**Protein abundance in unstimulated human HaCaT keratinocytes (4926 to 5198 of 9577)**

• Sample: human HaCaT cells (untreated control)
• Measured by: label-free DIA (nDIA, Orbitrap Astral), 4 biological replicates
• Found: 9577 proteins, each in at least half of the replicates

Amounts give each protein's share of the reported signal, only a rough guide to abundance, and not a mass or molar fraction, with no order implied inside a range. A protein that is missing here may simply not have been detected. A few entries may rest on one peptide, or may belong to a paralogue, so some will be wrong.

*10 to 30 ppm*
gene	description
ABCB8	Mitochondrial potassium channel ATP-binding subunit
ACAA2	3-ketoacyl-CoA thiolase, mitochondrial
ACBD6	Acyl-CoA-binding domain-containing protein 6
ADAM15	Disintegrin and metalloproteinase domain-containing protein 15
ADGRG1	Adhesion G-protein coupled receptor G1
AGPAT2	1-acyl-sn-glycerol-3-phosphate acyltransferase beta
AJUBA	LIM domain-containing protein ajuba
AKR1B10	Aldo-keto reductase family 1 member B10
AKR1C2	Aldo-keto reductase family 1 member C2
AP4M1	AP-4 complex subunit mu-1
ARAF	Serine/threonine-protein kinase A-Raf
ARAP3	Arf-GAP with Rho-GAP domain, ANK repeat and PH domain-containing protein 3
ARHGEF5	Rho guanine nucleotide exchange factor 5
ARL6IP6	ADP-ribosylation factor-like protein 6-interacting protein 6
ASDURF	ASNSD1 upstream open reading frame protein
ATP11C	Phospholipid-transporting ATPase IG
ATP6V0A2	V-type proton ATPase 116 kDa subunit a 2
BAD	Bcl2-associated agonist of cell death
BAG1	BAG family molecular chaperone regulator 1
BCAS3	BCAS3 microtubule associated cell migration factor
BCL7C	B-cell CLL/lymphoma 7 protein family member C
BCL9L	B-cell CLL/lymphoma 9-like protein
BLTP3A	Bridge-like lipid transfer protein family member 3A
BOD1L1	Biorientation of chromosomes in cell division protein 1-like 1
BRD2	Bromodomain-containing protein 2
C1orf174	UPF0688 protein C1orf174
C2orf49	Ashwin
C3	Complement C3
CAAP1	Caspase activity and apoptosis inhibitor 1
CALML5	Calmodulin-like protein 5
CAMSAP3	Calmodulin-regulated spectrin-associated protein 3
CASKIN2	Caskin-2
CBS	Cystathionine beta-synthase
CCDC85C	Coiled-coil domain-containing protein 85C
CCDC90B	Coiled-coil domain-containing protein 90B, mitochondrial
CDC34	Ubiquitin-conjugating enzyme E2 R1
CDC42EP1	Cdc42 effector protein 1
CDK4	Cyclin-dependent kinase 4
CDR2L	Cerebellar degeneration-related protein 2-like
CEP350	Centrosome-associated protein 350
CEP97	Centrosomal protein of 97 kDa
CGAS	Cyclic GMP-AMP synthase
CHAF1A	Chromatin assembly factor 1 subunit A
CHM	Rab proteins geranylgeranyltransferase component A 1
CIZ1	Cip1-interacting zinc finger protein
CLMN	Calmin
COMMD8	COMM domain-containing protein 8
CRB3	Protein crumbs homolog 3
CRTC2	CREB-regulated transcription coactivator 2
CSNK1G3	Casein kinase I isoform gamma-3
CTH	Cystathionine gamma-lyase
CTU1	Cytoplasmic tRNA 2-thiolation protein 1
CUX2	Homeobox protein cut-like 2
CYP20A1	Cytochrome P450 20A1
DLGAP4	Disks large-associated protein 4
DMXL1	DmX-like protein 1
DNAH8	Dynein axonemal heavy chain 8
DNAJC1	DnaJ homolog subfamily C member 1
DOCK6	Dedicator of cytokinesis protein 6
DPYD	Dihydropyrimidine dehydrogenase [NADP(+)]
DYM	Dymeclin
EFR3A	Protein EFR3 homolog A
ELP4	Elongator complex protein 4
EMSY	BRCA2-interacting transcriptional repressor EMSY
ENO2	Gamma-enolase
EPB41L5	Band 4.1-like protein 5
EPHB3	Ephrin type-B receptor 3
EYS	Protein eyes shut homolog
F8A1	40-kDa huntingtin-associated protein
FAM114A1	Protein NOXP20
FAM133A	Protein FAM133A
FAM210A	Protein FAM210A
FANCD2	Fanconi anemia group D2 protein
FARS2	Phenylalanine--tRNA ligase, mitochondrial
FBXO30	F-box only protein 30
FBXO38	F-box only protein 38
FCHO2	F-BAR domain only protein 2
FDX1	Adrenodoxin, mitochondrial
FILIP1L	Filamin A-interacting protein 1-like
FLVCR1	Choline/ethanolamine transporter FLVCR1
FNBP1L	Formin-binding protein 1-like
FRK	Tyrosine-protein kinase FRK
FRMD8	FERM domain-containing protein 8
FSAF1	40S small subunit processome assembly factor 1
GAS6	Growth arrest-specific protein 6
GBP3	Guanylate-binding protein 3
GEMIN2	Gem-associated protein 2
GNPAT	Dihydroxyacetone phosphate acyltransferase
GNPDA2	Glucosamine-6-phosphate deaminase 2
GOLGA1	Golgin subfamily A member 1
GPATCH11	G patch domain-containing protein 11
GPR108	Protein GPR108
GPR179	Probable G-protein coupled receptor 179
GSTCD	Glutathione S-transferase C-terminal domain-containing protein
GTF2A1	Transcription initiation factor IIA subunit 1
GTF2E2	Transcription initiation factor IIE subunit beta
HEATR5B	HEAT repeat-containing protein 5B
HEATR6	HEAT repeat-containing protein 6
HIVEP2	Transcription factor HIVEP2
HLA-H	Putative HLA class I histocompatibility antigen, alpha chain H
HOOK2	Protein Hook homolog 2
HPS6	BLOC-2 complex member HPS6
HS2ST1	Heparan sulfate 2-O-sulfotransferase 1
IFT74	Intraflagellar transport protein 74 homolog
INO80C	INO80 complex subunit C
INTS8	Integrator complex subunit 8
IRAK1	Interleukin-1 receptor-associated kinase 1
ISCA1	Iron-sulfur cluster assembly 1 homolog, mitochondrial
ISG20L2	Interferon-stimulated 20 kDa exonuclease-like 2
ITSN2	Intersectin-2
KAT7	Histone acetyltransferase KAT7
KDF1	Keratinocyte differentiation factor 1
KIF1A	Kinesin-like protein KIF1A
KRT73	Keratin, type II cytoskeletal 73
KTI12	Protein KTI12 homolog
L3HYPDH	Trans-3-hydroxy-L-proline dehydratase
LAMA3	Laminin subunit alpha-3
LAMB1	Laminin subunit beta-1
LARP6	La-related protein 6
LGMN	Legumain
LRRC8C	Volume-regulated anion channel subunit LRRC8C
LRRC8D	Volume-regulated anion channel subunit LRRC8D
MAGOH	Protein mago nashi homolog
MALT1	Mucosa-associated lymphoid tissue lymphoma translocation protein 1
MARK3	MAP/microtubule affinity-regulating kinase 3
MARS2	Methionine--tRNA ligase, mitochondrial
MCC	Colorectal mutant cancer protein
MED13L	Mediator of RNA polymerase II transcription subunit 13-like
MED19	Mediator of RNA polymerase II transcription subunit 19
MED22	Mediator of RNA polymerase II transcription subunit 22
MED31	Mediator of RNA polymerase II transcription subunit 31
MIDEAS	Mitotic deacetylase-associated SANT domain protein
MORC3	MORC family CW-type zinc finger protein 3
MRPS21	Small ribosomal subunit protein bS21m
MTMR6	Phosphatidylinositol-3,5-bisphosphate 3-phosphatase MTMR6
NBEAL1	Neurobeachin-like protein 1
NCAPH2	Condensin-2 complex subunit H2
NCOR1	Nuclear receptor corepressor 1
NDUFC1	NADH dehydrogenase [ubiquinone] 1 subunit C1, mitochondrial
NDUFV3	NADH dehydrogenase [ubiquinone] flavoprotein 3, mitochondrial
NEU1	Sialidase-1
NFIB	Nuclear factor 1 B-type
NFIC	Nuclear factor 1 C-type
NHSL1	NHS-like protein 1
NKIRAS2	NF-kappa-B inhibitor-interacting Ras-like protein 2
NMNAT1	Nicotinamide/nicotinic acid mononucleotide adenylyltransferase 1
NOA1	Nitric oxide-associated protein 1
NOM1	Nucleolar MIF4G domain-containing protein 1
NOS3	Nitric oxide synthase 3
NT5DC3	5'-nucleotidase domain-containing protein 3
OTUD4	OTU domain-containing protein 4
PARP2	Poly [ADP-ribose] polymerase 2
PDF	Peptide deformylase, mitochondrial
PDIA5	Protein disulfide-isomerase A5
PDK1	[Pyruvate dehydrogenase (acetyl-transferring)] kinase isozyme 1, mitochondrial
PEX5	Peroxisomal targeting signal 1 receptor
PEX6	Peroxisomal ATPase PEX6
PGM2L1	Glucose 1,6-bisphosphate synthase
PHACTR4	Phosphatase and actin regulator 4
PHF3	PHD finger protein 3
PIK3R1	Phosphatidylinositol 3-kinase regulatory subunit alpha
PIK3R2	Phosphatidylinositol 3-kinase regulatory subunit beta
PIP5K1A	Phosphatidylinositol 4-phosphate 5-kinase type-1 alpha
PKP4	Plakophilin-4
PLCH1	1-phosphatidylinositol 4,5-bisphosphate phosphodiesterase eta-1
PMF1	Polyamine-modulated factor 1
PNPLA7	Patatin-like phospholipase domain-containing protein 7
POGLUT2	Protein O-glucosyltransferase 2
POLA2	DNA polymerase alpha subunit B
POLB	DNA polymerase beta
POLR3K	DNA-directed RNA polymerase III subunit RPC10
PPP1R13B	Apoptosis-stimulating of p53 protein 1
PPP6R1	Serine/threonine-protein phosphatase 6 regulatory subunit 1
PPP6R2	Serine/threonine-protein phosphatase 6 regulatory subunit 2
PRADC1	Protease-associated domain-containing protein 1
PRKAB2	5'-AMP-activated protein kinase subunit beta-2
PRMT7	Protein arginine N-methyltransferase 7
PROSER2	Proline and serine-rich protein 2
PRXL2B	Prostamide/prostaglandin F synthase
PTAR1	Protein prenyltransferase alpha subunit repeat-containing protein 1
PTK2B	Protein-tyrosine kinase 2-beta
QRSL1	Glutamyl-tRNA(Gln) amidotransferase subunit A, mitochondrial
RABGAP1L	Rab GTPase-activating protein 1-like
RALGAPB	Ral GTPase-activating protein subunit beta
RALGPS2	Ras-specific guanine nucleotide-releasing factor RalGPS2
RAMAC	RNA guanine-N7 methyltransferase activating subunit
RASAL2	Ras GTPase-activating protein nGAP
RASSF5	Ras association domain-containing protein 5
RBBP6	E3 ubiquitin-protein ligase RBBP6
RBM15B	Putative RNA-binding protein 15B
RDH10	Retinol dehydrogenase 10
RHOBTB3	Rho-related BTB domain-containing protein 3
RICTOR	Rapamycin-insensitive companion of mTOR
RIOK1	Serine/threonine-protein kinase RIO1
RNF214	RING finger protein 214
RPP25L	Ribonuclease P protein subunit p25-like protein
RREB1	Ras-responsive element-binding protein 1
RUNX1	Runt-related transcription factor 1
RWDD4	RWD domain-containing protein 4
SCOC	Short coiled-coil protein
SCRN3	Secernin-3
SCYL3	Protein-associating with the carboxyl-terminal domain of ezrin
SH3BP4	SH3 domain-binding protein 4
SIL1	Nucleotide exchange factor SIL1
SIRT2	NAD-dependent protein deacetylase sirtuin-2
SKA1	SKA complex subunit 1
SLC35B4	Nucleotide sugar transporter SLC35B4
SLC43A3	Equilibrative nucleobase transporter 1
SLX9	Ribosome biogenesis protein SLX9 homolog
SMAD1	Mothers against decapentaplegic homolog 1
SMG6	Telomerase-binding protein EST1A
SMG8	Nonsense-mediated mRNA decay factor SMG8
SNX15	Sorting nexin-15
SNX18	Sorting nexin-18
SPEN	Msx2-interacting protein
SPG7	Mitochondrial inner membrane m-AAA protease component paraplegin
SREK1	Splicing regulatory glutamine/lysine-rich protein 1
SSNA1	Microtubule nucleation factor SSNA1
STAP2	Signal-transducing adaptor protein 2
STING1	Stimulator of interferon genes protein
STK38L	Serine/threonine-protein kinase 38-like
STK4	Serine/threonine-protein kinase 4
STX10	Syntaxin-10
SUGP2	SURP and G-patch domain-containing protein 2
SYNRG	Synergin gamma
SYVN1	E3 ubiquitin-protein ligase synoviolin
TAF2	Transcription initiation factor TFIID subunit 2
TAF6L	TAF6-like RNA polymerase II p300/CBP-associated factor-associated factor 65 kDa subunit 6L
TBCEL	Tubulin-specific chaperone cofactor E-like protein
TCIRG1	V-type proton ATPase 116 kDa subunit a 3
TFAP2A	Transcription factor AP-2-alpha
TFDP1	Transcription factor Dp-1
THAP11	THAP domain-containing protein 11
THOC7	THO complex subunit 7
TLN2	Talin-2
TMEM179B	Transmembrane protein 179B
TMEM230	Transmembrane protein 230
TMEM259	Membralin
TMUB2	Transmembrane and ubiquitin-like domain-containing protein 2
TOP3B	DNA topoisomerase 3-beta-1
TOR3A	Torsin-3A
TPRG1L	Tumor protein p63-regulated gene 1-like protein
TPRN	Taperin
TRABD	TraB domain-containing protein
TRIM4	E3 ubiquitin-protein ligase TRIM4
TRPM4	Transient receptor potential cation channel subfamily M member 4
TSC2	Tuberin
TSR2	Pre-rRNA-processing protein TSR2 homolog
TSR3	18S rRNA aminocarboxypropyltransferase
TTC38	Tetratricopeptide repeat protein 38
TUBAL3	Tubulin alpha chain-like 3
TUT1	Speckle targeted PIP5K1A-regulated poly(A) polymerase
TWNK	Twinkle mtDNA helicase
TXN2	Thioredoxin, mitochondrial
UBAP1	Ubiquitin-associated protein 1
UBE2E2	Ubiquitin-conjugating enzyme E2 E2
UBE2Q1	Ubiquitin-conjugating enzyme E2 Q1
UBE2S	Ubiquitin-conjugating enzyme E2 S
UQCC3	Ubiquinol-cytochrome-c reductase complex assembly factor 3
URI1	Unconventional prefoldin RPB5 interactor 1
USE1	Vesicle transport protein USE1
USP34	Ubiquitin carboxyl-terminal hydrolase 34
VEZF1	Vascular endothelial zinc finger 1
WDR73	Integrator complex assembly factor WDR73
WIPI2	WD repeat domain phosphoinositide-interacting protein 2
YJU2	Splicing factor YJU2
ZFAND6	AN1-type zinc finger protein 6
ZFYVE16	Zinc finger FYVE domain-containing protein 16
ZGPAT	Zinc finger CCCH-type with G patch domain-containing protein
ZMIZ2	Zinc finger MIZ domain-containing protein 2
ZNF148	Zinc finger protein 148
ZNFX1	NFX1-type zinc finger-containing protein 1
ZWINT	Outer kinetochore KNL1 complex subunit ZWINT